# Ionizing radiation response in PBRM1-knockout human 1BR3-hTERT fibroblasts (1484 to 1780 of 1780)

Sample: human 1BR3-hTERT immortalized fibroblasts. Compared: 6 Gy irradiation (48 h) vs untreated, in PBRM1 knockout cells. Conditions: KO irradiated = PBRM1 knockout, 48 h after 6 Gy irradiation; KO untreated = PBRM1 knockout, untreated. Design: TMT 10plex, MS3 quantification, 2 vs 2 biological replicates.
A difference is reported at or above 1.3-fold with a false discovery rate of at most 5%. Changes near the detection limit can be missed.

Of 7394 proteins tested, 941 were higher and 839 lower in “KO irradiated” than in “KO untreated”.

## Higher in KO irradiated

| symbol | protein | factor | same direction in | q |
| --- | --- | --- | --- | --- |
| TMED10 | Transmembrane emp24 domain-containing protein 10 | 1.4x | 2/2 | 0.01 |
| BORCS6 | BLOC-1-related complex subunit 6 | 1.4x | 2/2 | 0.04 |
| NDUFS4 | NADH dehydrogenase [ubiquinone] iron-sulfur protein 4, mitochondrial | 1.4x | 2/2 | 0.02 |
| MIA2 | Melanoma inhibitory activity protein 2 | 1.4x | 2/2 | 0.02 |
| CALHM5 | Calcium homeostasis modulator protein 5 | 1.4x | 2/2 | 0.04 |
| SCAMP4 | Secretory carrier-associated membrane protein 4 | 1.4x | 2/2 | 0.01 |
| ALDH7A1 | Alpha-aminoadipic semialdehyde dehydrogenase | 1.4x | 2/2 | 0.04 |
| SURF4 | Surfeit locus protein 4 | 1.4x | 2/2 | 0.02 |
| PLEKHM2 | Pleckstrin homology domain-containing family M member 2 | 1.4x | 2/2 | 0.02 |
| ACAT1 | Acetyl-CoA acetyltransferase, mitochondrial | 1.4x | 2/2 | 0.01 |
| HTATIP2 | Protein HTATIP2 | 1.4x | 2/2 | 0.04 |
| SLC44A2 | Choline transporter-like protein 2 | 1.4x | 2/2 | 0.01 |
| DPYD | Dihydropyrimidine dehydrogenase [NADP(+)] | 1.4x | 2/2 | 0.03 |
| CDS2 | Phosphatidate cytidylyltransferase 2 | 1.4x | 2/2 | 0.03 |
| MYO6 | Unconventional myosin-VI | 1.4x | 2/2 | 0.03 |
| CKAP4 | Cytoskeleton-associated protein 4 | 1.4x | 2/2 | 0.02 |
| ALDH18A1 | Delta-1-pyrroline-5-carboxylate synthase | 1.4x | 2/2 | 0.01 |
| DPM1 | Dolichol-phosphate mannosyltransferase subunit 1 | 1.4x | 2/2 | 0.02 |
| NSF | Vesicle-fusing ATPase | 1.4x | 2/2 | 0.01 |
| ANO10 | Anoctamin-10 | 1.4x | 2/2 | 0.04 |
| GLUL | Glutamine synthetase | 1.4x | 2/2 | 0.02 |
| ITGB3 | Integrin beta-3 | 1.4x | 2/2 | 0.03 |
| CLMP | CXADR-like membrane protein | 1.4x | 2/2 | 0.02 |
| SEC62 | Translocation protein SEC62 | 1.4x | 2/2 | 0.02 |
| GNAS | Guanine nucleotide-binding protein G(s) subunit alpha isoforms XLas | 1.4x | 2/2 | 0.01 |
| CDC42BPB | Serine/threonine-protein kinase MRCK beta | 1.4x | 2/2 | 0.01 |
| DCP1B | mRNA-decapping enzyme 1B | 1.4x | 2/2 | 0.03 |
| WDTC1 | WD and tetratricopeptide repeats protein 1 | 1.4x | 2/2 | 0.04 |
| NFATC4 | Nuclear factor of activated T-cells, cytoplasmic 4 | 1.4x | 2/2 | 0.01 |
| ALG5 | Dolichyl-phosphate beta-glucosyltransferase | 1.4x | 2/2 | 0.03 |
| NBAS | NBAS subunit of NRZ tethering complex | 1.4x | 2/2 | 0.04 |
| FLOT1 | Flotillin-1 | 1.4x | 2/2 | 0.01 |
| UQCRC1 | Cytochrome b-c1 complex subunit 1, mitochondrial | 1.4x | 2/2 | 0.01 |
| DAD1 | Dolichyl-diphosphooligosaccharide--protein glycosyltransferase subunit DAD1 | 1.4x | 2/2 | 0.04 |
| RAP1A | Ras-related protein Rap-1A | 1.4x | 2/2 | 0.02 |
| STAT1 | Signal transducer and activator of transcription 1-alpha/beta | 1.4x | 2/2 | 0.01 |
| RB1CC1 | RB1-inducible coiled-coil protein 1 | 1.4x | 2/2 | 0.01 |
| RAP1B | Ras-related protein Rap-1b | 1.4x | 2/2 | 0.01 |
| DPAGT1 | UDP-N-acetylglucosamine--dolichyl-phosphate N-acetylglucosaminephosphotransferase | 1.4x | 2/2 | 0.02 |
| HS2ST1 | Heparan sulfate 2-O-sulfotransferase 1 | 1.4x | 2/2 | 0.02 |
| COQ8B | Atypical kinase COQ8B, mitochondrial | 1.4x | 2/2 | 0.04 |
| SLC30A9 | Proton-coupled zinc antiporter SLC30A9, mitochondrial | 1.4x | 2/2 | 0.02 |
| STON1 | Stonin-1 | 1.4x | 2/2 | 0.04 |
| NDUFS1 | NADH-ubiquinone oxidoreductase 75 kDa subunit, mitochondrial | 1.4x | 2/2 | 0.02 |
| NRP1 | Neuropilin-1 | 1.4x | 2/2 | 0.01 |
| NIPSNAP2 | Protein NipSnap homolog 2 | 1.4x | 2/2 | 0.04 |
| ANO6 | Anoctamin-6 | 1.4x | 2/2 | 0.01 |
| GBP2 | Guanylate-binding protein 2 | 1.4x | 2/2 | 0.02 |
| KDSR | 3-ketodihydrosphingosine reductase | 1.4x | 2/2 | 0.02 |
| STAT3 | Signal transducer and activator of transcription 3 | 1.4x | 2/2 | 0.02 |
| ECI2 | Enoyl-CoA delta isomerase 2 | 1.4x | 2/2 | 0.02 |
| AK2 | Adenylate kinase 2, mitochondrial | 1.4x | 2/2 | 0.04 |
| SEL1L | Protein sel-1 homolog 1 | 1.4x | 2/2 | 0.01 |
| RNMT | mRNA cap guanine-N(7) methyltransferase | 1.4x | 2/2 | 0.01 |
| NDUFS3 | NADH dehydrogenase [ubiquinone] iron-sulfur protein 3, mitochondrial | 1.4x | 2/2 | 0.01 |
| LMAN1 | Protein ERGIC-53 | 1.4x | 2/2 | 0.01 |
| FMNL3 | Formin-like protein 3 | 1.4x | 2/2 | 0.02 |
| ERO1A | ERO1-like protein alpha | 1.4x | 2/2 | 0.04 |
| RAB22A | Ras-related protein Rab-22A | 1.4x | 2/2 | 0.04 |
| DPY19L3 | Protein C-mannosyl-transferase DPY19L3 | 1.4x | 2/2 | 0.05 |
| IDH1 | Isocitrate dehydrogenase [NADP] cytoplasmic | 1.4x | 2/2 | 0.02 |
| GOLGA5 | Golgin subfamily A member 5 | 1.4x | 2/2 | 0.02 |
| CNPY4 | Protein canopy homolog 4 | 1.4x | 2/2 | 0.04 |
| LRP10 | Low-density lipoprotein receptor-related protein 10 | 1.4x | 2/2 | 0.03 |
| TEX264 | Testis-expressed protein 264 | 1.4x | 2/2 | 0.04 |
| SIL1 | Nucleotide exchange factor SIL1 | 1.4x | 2/2 | 0.02 |
| FDX2 | Ferredoxin-2, mitochondrial | 1.3x | 2/2 | 0.05 |
| MINPP1 | Multiple inositol polyphosphate phosphatase 1 | 1.3x | 2/2 | 0.01 |
| PEPD | Xaa-Pro dipeptidase | 1.3x | 2/2 | 0.04 |
| ATP2A2 | Sarcoplasmic/endoplasmic reticulum calcium ATPase 2 | 1.3x | 2/2 | 0.01 |
| PIGT | GPI-anchor transamidase component PIGT | 1.3x | 2/2 | 0.02 |
| FKBP11 | Peptidyl-prolyl cis-trans isomerase FKBP11 | 1.3x | 2/2 | 0.02 |
| KIAA2013 | Uncharacterized protein KIAA2013 | 1.3x | 2/2 | 0.03 |
| VDAC1 | Non-selective voltage-gated ion channel VDAC1 | 1.3x | 2/2 | 0.04 |
| TMED5 | Transmembrane emp24 domain-containing protein 5 | 1.3x | 2/2 | 0.01 |
| RDH14 | Retinol dehydrogenase 14 | 1.3x | 2/2 | 0.02 |
| APOOL | MICOS complex subunit MIC27 | 1.3x | 2/2 | 0.02 |
| MRPS21 | Small ribosomal subunit protein bS21m | 1.3x | 2/2 | 0.03 |
| SSR4 | Translocon-associated protein subunit delta | 1.3x | 2/2 | 0.02 |
| CD151 | CD151 antigen | 1.3x | 2/2 | 0.01 |
| CARS2 | Probable cysteine--tRNA ligase, mitochondrial | 1.3x | 2/2 | 0.02 |
| EARS2 | Nondiscriminating glutamyl-tRNA synthetase EARS2, mitochondrial | 1.3x | 2/2 | 0.02 |
| ABLIM3 | Actin-binding LIM protein 3 | 1.3x | 2/2 | 0.02 |
| NDUFA2 | NADH dehydrogenase [ubiquinone] 1 alpha subcomplex subunit 2 | 1.3x | 2/2 | 0.02 |
| DDOST | Dolichyl-diphosphooligosaccharide--protein glycosyltransferase 48 kDa subunit | 1.3x | 2/2 | 0.02 |
| CACNA2D1 | Voltage-dependent calcium channel subunit alpha-2/delta-1 | 1.3x | 2/2 | 0.02 |
| DDRGK1 | DDRGK domain-containing protein 1 | 1.3x | 2/2 | 0.02 |
| CYC1 | Cytochrome c1, heme protein, mitochondrial | 1.3x | 2/2 | 0.05 |
| AHNAK2 | Protein AHNAK2 | 1.3x | 2/2 | 0.04 |
| GNAQ | Guanine nucleotide-binding protein G(q) subunit alpha | 1.3x | 2/2 | 0.03 |
| VAC14 | Protein VAC14 homolog | 1.3x | 2/2 | 0.02 |
| PREB | Guanine nucleotide-exchange factor SEC12 | 1.3x | 2/2 | 0.01 |
| DIABLO | Diablo IAP-binding mitochondrial protein | 1.3x | 2/2 | 0.05 |
| AP2A2 | AP-2 complex subunit alpha-2 | 1.3x | 2/2 | 0.01 |
| ACP2 | Lysosomal acid phosphatase | 1.3x | 2/2 | 0.02 |
| RAB8B | Ras-related protein Rab-8B | 1.3x | 2/2 | 0.03 |
| UQCRC2 | Cytochrome b-c1 complex subunit 2, mitochondrial | 1.3x | 2/2 | 0.01 |
| HM13 | Signal peptide peptidase | 1.3x | 2/2 | 0.04 |
| TBC1D10A | TBC1 domain family member 10A | 1.3x | 2/2 | 0.02 |
| ACO2 | Aconitate hydratase, mitochondrial | 1.3x | 2/2 | 0.02 |
| FTH1 | Ferritin heavy chain | 1.3x | 2/2 | 0.02 |
| GNB1 | Guanine nucleotide-binding protein G(I)/G(S)/G(T) subunit beta-1 | 1.3x | 2/2 | 0.03 |
| SYVN1 | E3 ubiquitin-protein ligase synoviolin | 1.3x | 2/2 | 0.04 |
| RPN2 | Dolichyl-diphosphooligosaccharide--protein glycosyltransferase subunit 2 | 1.3x | 2/2 | 0.02 |
| NDUFV2 | NADH dehydrogenase [ubiquinone] flavoprotein 2, mitochondrial | 1.3x | 2/2 | 0.01 |
| TAP1 | Antigen peptide transporter 1 | 1.3x | 2/2 | 0.02 |
| NDUFB11 | NADH dehydrogenase [ubiquinone] 1 beta subcomplex subunit 11, mitochondrial | 1.3x | 2/2 | 0.03 |
| NAXD | ATP-dependent (S)-NAD(P)H-hydrate dehydratase | 1.3x | 2/2 | 0.03 |
| NT5DC2 | 5'-nucleotidase domain-containing protein 2 | 1.3x | 2/2 | 0.02 |
| ABHD12 | Lysophosphatidylserine lipase ABHD12 | 1.3x | 2/2 | 0.04 |
| PPP1R9B | Neurabin-2 | 1.3x | 2/2 | 0.02 |
| INPP5K | Inositol polyphosphate 5-phosphatase K | 1.3x | 2/2 | 0.03 |
| PARD3B | Partitioning defective 3 homolog B | 1.3x | 2/2 | 0.02 |
| TAP2 | Antigen peptide transporter 2 | 1.3x | 2/2 | 0.03 |
| HSP90B1 | Endoplasmin | 1.3x | 2/2 | 0.01 |
| CPS1 | Carbamoyl-phosphate synthase [ammonia], mitochondrial | 1.3x | 2/2 | 0.02 |
| ARHGAP24 | Rho GTPase-activating protein 24 | 1.3x | 2/2 | 0.03 |
| AGPAT1 | 1-acyl-sn-glycerol-3-phosphate acyltransferase alpha | 1.3x | 2/2 | 0.03 |
| TM9SF3 | Transmembrane 9 superfamily member 3 | 1.3x | 2/2 | 0.03 |
| VDAC2 | Non-selective voltage-gated ion channel VDAC2 | 1.3x | 2/2 | 0.02 |
| MAVS | Mitochondrial antiviral-signaling protein | 1.3x | 2/2 | 0.02 |
| RARS2 | Probable arginine--tRNA ligase, mitochondrial | 1.3x | 2/2 | 0.02 |
| RAB9A | Ras-related protein Rab-9A | 1.3x | 2/2 | 0.02 |
| ODR4 | Protein odr-4 homolog | 1.3x | 2/2 | 0.02 |
| SSR1 | Translocon-associated protein subunit alpha | 1.3x | 2/2 | 0.04 |
| TXN2 | Thioredoxin, mitochondrial | 1.3x | 2/2 | 0.05 |
| WDR11 | WD repeat-containing protein 11 | 1.3x | 2/2 | 0.02 |
| NDUFB5 | NADH dehydrogenase [ubiquinone] 1 beta subcomplex subunit 5, mitochondrial | 1.3x | 2/2 | 0.04 |
| NDUFAF2 | NADH dehydrogenase [ubiquinone] 1 alpha subcomplex assembly factor 2 | 1.3x | 2/2 | 0.03 |
| MCU | Calcium uniporter protein, mitochondrial | 1.3x | 2/2 | 0.03 |
| CRELD2 | Protein disulfide isomerase CRELD2 | 1.3x | 2/2 | 0.03 |
| POMGNT1 | Protein O-linked-mannose beta-1,2-N-acetylglucosaminyltransferase 1 | 1.3x | 2/2 | 0.03 |
| ATP2B1 | Plasma membrane calcium-transporting ATPase 1 | 1.3x | 2/2 | 0.03 |
| ZFYVE1 | Zinc finger FYVE domain-containing protein 1 | 1.3x | 2/2 | 0.03 |
| RAB10 | Ras-related protein Rab-10 | 1.3x | 2/2 | 0.03 |
| XPNPEP3 | Xaa-Pro aminopeptidase 3 | 1.3x | 2/2 | 0.02 |
| SLC39A7 | Zinc transporter SLC39A7 | 1.3x | 2/2 | 0.03 |
| PDIA6 | Protein disulfide-isomerase A6 | 1.3x | 2/2 | 0.02 |
| MRPL2 | Large ribosomal subunit protein uL2m | 1.3x | 2/2 | 0.03 |
| IGF2R | Cation-independent mannose-6-phosphate receptor | 1.3x | 2/2 | 0.02 |
| DNAJC13 | DnaJ homolog subfamily C member 13 | 1.3x | 2/2 | 0.03 |
| SSR3 | Translocon-associated protein subunit gamma | 1.3x | 2/2 | 0.03 |
| GABARAPL2 | Gamma-aminobutyric acid receptor-associated protein-like 2 | 1.3x | 2/2 | 0.01 |
| OSBPL5 | Oxysterol-binding protein-related protein 5 | 1.3x | 2/2 | 0.04 |
| RAB11FIP5 | Rab11 family-interacting protein 5 | 1.3x | 2/2 | 0.03 |
| ACADVL | Very long-chain specific acyl-CoA dehydrogenase, mitochondrial | 1.3x | 2/2 | 0.04 |
| SLC25A12 | Electrogenic aspartate/glutamate antiporter SLC25A12, mitochondrial | 1.3x | 2/2 | 0.02 |
| EXOC3 | Exocyst complex component 3 | 1.3x | 2/2 | 0.02 |
| HSD17B10 | 3-hydroxyacyl-CoA dehydrogenase type-2 | 1.3x | 2/2 | 0.03 |
| TPBG | Trophoblast glycoprotein | 1.3x | 2/2 | 0.04 |
| ATP5PO | ATP synthase peripheral stalk subunit OSCP, mitochondrial | 1.3x | 2/2 | 0.02 |
| MTCH2 | Mitochondrial carrier homolog 2 | 1.3x | 2/2 | 0.03 |
| MPZL1 | Myelin protein zero-like protein 1 | 1.3x | 2/2 | 0.02 |
| KTN1 | Kinectin | 1.3x | 2/2 | 0.01 |
| ATP5PD | ATP synthase peripheral stalk subunit d, mitochondrial | 1.3x | 2/2 | 0.01 |
| HADH | Hydroxyacyl-coenzyme A dehydrogenase, mitochondrial | 1.3x | 2/2 | 0.02 |
| SUPV3L1 | ATP-dependent RNA helicase SUPV3L1, mitochondrial | 1.3x | 2/2 | 0.03 |
| MRPS18A | Large ribosomal subunit protein mL66 | 1.3x | 2/2 | 0.02 |
| CD248 | Endosialin | 1.3x | 2/2 | 0.02 |
| RAB30 | Ras-related protein Rab-30 | 1.3x | 2/2 | 0.03 |
| EDEM3 | ER degradation-enhancing alpha-mannosidase-like protein 3 | 1.3x | 2/2 | 0.05 |
| WARS2 | Tryptophan--tRNA ligase, mitochondrial | 1.3x | 2/2 | 0.04 |
| ERP44 | Endoplasmic reticulum resident protein 44 | 1.3x | 2/2 | 0.02 |
| NDUFS2 | NADH dehydrogenase [ubiquinone] iron-sulfur protein 2, mitochondrial | 1.3x | 2/2 | 0.02 |
| RPN1 | Dolichyl-diphosphooligosaccharide--protein glycosyltransferase subunit 1 | 1.3x | 2/2 | 0.01 |
| EXOC7 | Exocyst complex component 7 | 1.3x | 2/2 | 0.02 |
| ITGB1 | Integrin beta-1 | 1.3x | 2/2 | 0.01 |
| GOPC | Golgi-associated PDZ and coiled-coil motif-containing protein | 1.3x | 2/2 | 0.03 |
| MYO1E | Unconventional myosin-Ie | 1.3x | 2/2 | 0.05 |
| TSC1 | Hamartin | 1.3x | 2/2 | 0.02 |
| GNPDA1 | Glucosamine-6-phosphate deaminase 1 | 1.3x | 2/2 | 0.02 |
| SLC35B2 | Adenosine 3'-phospho 5'-phosphosulfate transporter 1 | 1.3x | 2/2 | 0.02 |
| MGAT4B | Alpha-1,3-mannosyl-glycoprotein 4-beta-N-acetylglucosaminyltransferase B | 1.3x | 2/2 | 0.04 |
| GNB4 | Guanine nucleotide-binding protein subunit beta-4 | 1.3x | 2/2 | 0.04 |
| SLC15A4 | Solute carrier family 15 member 4 | 1.3x | 2/2 | 0.03 |
| OSTC | Oligosaccharyltransferase complex subunit OSTC | 1.3x | 2/2 | 0.04 |
| UFL1 | E3 UFM1-protein ligase 1 | 1.3x | 2/2 | 0.02 |
| MFSD5 | Molybdate-anion transporter | 1.3x | 2/2 | 0.05 |
| RRAS2 | Ras-related protein R-Ras2 | 1.3x | 2/2 | 0.02 |
| ESYT1 | Extended synaptotagmin-1 | 1.3x | 2/2 | 0.02 |
| BCAP31 | B-cell receptor-associated protein 31 | 1.3x | 2/2 | 0.02 |
| OSBP | Oxysterol-binding protein 1 | 1.3x | 2/2 | 0.02 |
| SUCLG2 | Succinate--CoA ligase [GDP-forming] subunit beta, mitochondrial | 1.3x | 2/2 | 0.03 |
| PIK3C2A | Phosphatidylinositol 4-phosphate 3-kinase C2 domain-containing subunit alpha | 1.3x | 2/2 | 0.02 |
| SDHB | Succinate dehydrogenase [ubiquinone] iron-sulfur subunit, mitochondrial | 1.3x | 2/2 | 0.02 |
| SLC25A11 | Mitochondrial 2-oxoglutarate/malate carrier protein | 1.3x | 2/2 | 0.03 |
| EXOC2 | Exocyst complex component 2 | 1.3x | 2/2 | 0.02 |
| SPG7 | Mitochondrial inner membrane m-AAA protease component paraplegin | 1.3x | 2/2 | 0.03 |
| FASN | Fatty acid synthase | 1.3x | 2/2 | 0.03 |
| GOLM1 | Golgi membrane protein 1 | 1.3x | 2/2 | 0.05 |
| ERP29 | Endoplasmic reticulum resident protein 29 | 1.3x | 2/2 | 0.04 |
| MYO1B | Unconventional myosin-Ib | 1.3x | 2/2 | 0.02 |
| SLMAP | Sarcolemmal membrane-associated protein | 1.3x | 2/2 | 0.02 |
| IKBIP | Inhibitor of nuclear factor kappa-B kinase-interacting protein | 1.3x | 2/2 | 0.02 |
| CD99 | CD99 antigen | 1.3x | 2/2 | 0.02 |
| MRPL4 | Large ribosomal subunit protein uL4m | 1.3x | 2/2 | 0.03 |
| PPA2 | Inorganic pyrophosphatase 2, mitochondrial | 1.3x | 2/2 | 0.02 |
| TUFM | Elongation factor Tu, mitochondrial | 1.3x | 2/2 | 0.02 |
| MRRF | Ribosome-recycling factor, mitochondrial | 1.3x | 2/2 | 0.05 |

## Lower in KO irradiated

| gene | name | factor | same direction in | q |
| --- | --- | --- | --- | --- |
| ZNF207 | BUB3-interacting and GLEBS motif-containing protein ZNF207 | 1.4x | 2/2 | 0.01 |
| TXLNG | Gamma-taxilin | 1.4x | 2/2 | 0.03 |
| TUBB4B | Tubulin beta-4B chain | 1.4x | 2/2 | 0.04 |
| NVL | Nuclear valosin-containing protein-like | 1.4x | 2/2 | 0.03 |
| BRD2 | Bromodomain-containing protein 2 | 1.4x | 2/2 | 0.05 |
| TUBGCP2 | Gamma-tubulin complex component 2 | 1.3x | 2/2 | 0.02 |
| NUDCD3 | NudC domain-containing protein 3 | 1.3x | 2/2 | 0.05 |
| SNRNP27 | U4/U6.U5 small nuclear ribonucleoprotein 27 kDa protein | 1.3x | 2/2 | 0.04 |
| EXOSC10 | Exosome complex component 10 | 1.3x | 2/2 | 0.01 |
| HSPA14 | Heat shock 70 kDa protein 14 | 1.3x | 2/2 | 0.02 |
| EXOSC7 | Exosome complex component RRP42 | 1.3x | 2/2 | 0.02 |
| BRDT | Bromodomain testis-specific protein | 1.3x | 2/2 | 0.03 |
| GABPA | GA-binding protein alpha chain | 1.3x | 2/2 | 0.03 |
| BICD2 | Protein bicaudal D homolog 2 | 1.3x | 2/2 | 0.01 |
| RAN | GTP-binding nuclear protein Ran | 1.3x | 2/2 | 0.05 |
| SEC23B | Protein transport protein Sec23B | 1.3x | 2/2 | 0.02 |
| DHX16 | Pre-mRNA-splicing factor ATP-dependent RNA helicase DHX16 | 1.3x | 2/2 | 0.03 |
| FPGS | Folylpolyglutamate synthase, mitochondrial | 1.3x | 2/2 | 0.03 |
| DNAJA1 | DnaJ homolog subfamily A member 1 | 1.3x | 2/2 | 0.01 |
| JMJD1C | Probable JmjC domain-containing histone demethylation protein 2C | 1.3x | 2/2 | 0.04 |
| PCBP1 | Poly(rC)-binding protein 1 | 1.3x | 2/2 | 0.02 |
| PHIP | PH-interacting protein | 1.3x | 2/2 | 0.02 |
| USP28 | Ubiquitin carboxyl-terminal hydrolase 28 | 1.3x | 2/2 | 0.04 |
| FUBP1 | Far upstream element-binding protein 1 | 1.3x | 2/2 | 0.02 |
| RAF1 | RAF proto-oncogene serine/threonine-protein kinase | 1.3x | 2/2 | 0.04 |
| SPAG1 | Sperm-associated antigen 1 | 1.3x | 2/2 | 0.03 |
| DR1 | Protein Dr1 | 1.3x | 2/2 | 0.03 |
| TMEM185B | Transmembrane protein 185B | 1.3x | 2/2 | 0.04 |
| SERBP1 | SERPINE1 mRNA-binding protein 1 | 1.3x | 2/2 | 0.02 |
| KCTD10 | BTB/POZ domain-containing adapter for CUL3-mediated RhoA degradation protein 3 | 1.3x | 2/2 | 0.05 |
| NELFCD | Negative elongation factor C/D | 1.3x | 2/2 | 0.04 |
| MOCS3 | Adenylyltransferase and sulfurtransferase MOCS3 | 1.3x | 2/2 | 0.03 |
| SMAD4 | Mothers against decapentaplegic homolog 4 | 1.3x | 2/2 | 0.03 |
| PCF11 | Pre-mRNA cleavage complex 2 protein Pcf11 | 1.3x | 2/2 | 0.02 |
| POMP | Proteasome maturation protein | 1.3x | 2/2 | 0.04 |
| HPRT1 | Hypoxanthine-guanine phosphoribosyltransferase | 1.3x | 2/2 | 0.04 |
| AAMP | Angio-associated migratory cell protein | 1.3x | 2/2 | 0.04 |
| BCAR1 | Breast cancer anti-estrogen resistance protein 1 | 1.3x | 2/2 | 0.01 |
| NT5C3A | Cytosolic 5'-nucleotidase 3A | 1.3x | 2/2 | 0.05 |
| GTF2E1 | General transcription factor IIE subunit 1 | 1.3x | 2/2 | 0.04 |
| EXOSC6 | Exosome complex component MTR3 | 1.3x | 2/2 | 0.03 |
| NAA15 | N-alpha-acetyltransferase 15, NatA auxiliary subunit | 1.3x | 2/2 | 0.01 |
| TSPYL1 | Testis-specific Y-encoded-like protein 1 | 1.3x | 2/2 | 0.05 |
| CASC3 | Protein CASC3 | 1.3x | 2/2 | 0.04 |
| SGMS2 | Phosphatidylcholine:ceramide cholinephosphotransferase 2 | 1.3x | 2/2 | 0.05 |
| DIS3 | Exosome complex exonuclease RRP44 | 1.3x | 2/2 | 0.03 |
| FAF1 | FAS-associated factor 1 | 1.3x | 2/2 | 0.02 |
| PAF1 | RNA polymerase II-associated factor 1 homolog | 1.3x | 2/2 | 0.02 |
| SGTA | Small glutamine-rich tetratricopeptide repeat-containing protein alpha | 1.3x | 2/2 | 0.02 |
| AHCTF1 | Protein ELYS | 1.3x | 2/2 | 0.01 |
| MAPRE1 | Microtubule-associated protein RP/EB family member 1 | 1.3x | 2/2 | 0.01 |
| DBR1 | Lariat debranching enzyme | 1.3x | 2/2 | 0.05 |
| DDX49 | Probable ATP-dependent RNA helicase DDX49 | 1.3x | 2/2 | 0.04 |
| GTF3C5 | General transcription factor 3C polypeptide 5 | 1.3x | 2/2 | 0.03 |
| WAPL | Wings apart-like protein homolog | 1.3x | 2/2 | 0.02 |
| SIPA1L3 | Signal-induced proliferation-associated 1-like protein 3 | 1.3x | 2/2 | 0.01 |
| YWHAH | 14-3-3 protein eta | 1.3x | 2/2 | 0.01 |
| MICALL1 | MICAL-like protein 1 | 1.3x | 2/2 | 0.03 |
| EIF3F | Eukaryotic translation initiation factor 3 subunit F | 1.3x | 2/2 | 0.03 |
| HMBS | Porphobilinogen deaminase | 1.3x | 2/2 | 0.05 |
| MIER1 | Mesoderm induction early response protein 1 | 1.3x | 2/2 | 0.03 |
| NSUN2 | RNA cytosine C(5)-methyltransferase NSUN2 | 1.3x | 2/2 | 0.03 |
| RPS10 | Small ribosomal subunit protein eS10 | 1.3x | 2/2 | 0.03 |
| MPP1 | 55 kDa erythrocyte membrane protein | 1.3x | 2/2 | 0.03 |
| HEATR3 | HEAT repeat-containing protein 3 | 1.3x | 2/2 | 0.04 |
| SMN1 | Survival motor neuron protein | 1.3x | 2/2 | 0.04 |
| PPIL2 | RING-type E3 ubiquitin-protein ligase PPIL2 | 1.3x | 2/2 | 0.02 |
| EIF4G2 | Eukaryotic translation initiation factor 4 gamma 2 | 1.3x | 2/2 | 0.01 |
| DDX55 | ATP-dependent RNA helicase DDX55 | 1.3x | 2/2 | 0.05 |
| STAG2 | Cohesin subunit SA-2 | 1.3x | 2/2 | 0.02 |
| RAPGEF6 | Rap guanine nucleotide exchange factor 6 | 1.3x | 2/2 | 0.03 |
| ZNF629 | Zinc finger protein 629 | 1.3x | 2/2 | 0.04 |
| TERT | Telomerase reverse transcriptase | 1.3x | 2/2 | 0.05 |
| BBX | HMG box transcription factor BBX | 1.3x | 2/2 | 0.02 |
| POLR2D | DNA-directed RNA polymerase II subunit RPB4 | 1.3x | 2/2 | 0.04 |
| BUD31 | Protein BUD31 homolog | 1.3x | 2/2 | 0.05 |
| MTMR6 | Phosphatidylinositol-3,5-bisphosphate 3-phosphatase MTMR6 | 1.3x | 2/2 | 0.04 |
| SMARCE1 | SWI/SNF-related matrix-associated actin-dependent regulator of chromatin subfamily E member 1 | 1.3x | 2/2 | 0.02 |
| RANBP3 | Ran-binding protein 3 | 1.3x | 2/2 | 0.05 |
| METTL14 | N(6)-adenosine-methyltransferase non-catalytic subunit METTL14 | 1.3x | 2/2 | 0.05 |
| PDS5B | Sister chromatid cohesion protein PDS5 homolog B | 1.3x | 2/2 | 0.02 |
| FRMD4A | FERM domain-containing protein 4A | 1.3x | 2/2 | 0.03 |
| AFG2A | ATPase family gene 2 protein homolog A | 1.3x | 2/2 | 0.05 |
| CFAP36 | Cilia- and flagella-associated protein 36 | 1.3x | 2/2 | 0.03 |
| TIMM23 | Mitochondrial import inner membrane translocase subunit Tim23 | 1.3x | 2/2 | 0.03 |
| QRICH1 | Transcriptional regulator QRICH1 | 1.3x | 2/2 | 0.04 |
| MTCL2 | Microtubule cross-linking factor 2 | 1.3x | 2/2 | 0.02 |
| LSM2 | U6 snRNA-associated Sm-like protein LSm2 | 1.3x | 2/2 | 0.04 |
| CAMSAP2 | Calmodulin-regulated spectrin-associated protein 2 | 1.3x | 2/2 | 0.02 |
| PPP4R2 | Serine/threonine-protein phosphatase 4 regulatory subunit 2 | 1.3x | 2/2 | 0.02 |
| IPO7 | Importin-7 | 1.3x | 2/2 | 0.02 |
| HSPA8 | Heat shock cognate 71 kDa protein | 1.3x | 2/2 | 0.02 |
| XRCC6 | X-ray repair cross-complementing protein 6 | 1.3x | 2/2 | 0.03 |
| DHX30 | ATP-dependent RNA helicase DHX30 | 1.3x | 2/2 | 0.04 |
| H4C1 | Histone H4 | 1.3x | 2/2 | 0.02 |
| ANP32A | Acidic leucine-rich nuclear phosphoprotein 32 family member A | 1.3x | 2/2 | 0.04 |
| EIF4A1 | Eukaryotic initiation factor 4A-I | 1.3x | 2/2 | 0.05 |
| CBL | E3 ubiquitin-protein ligase CBL | 1.3x | 2/2 | 0.03 |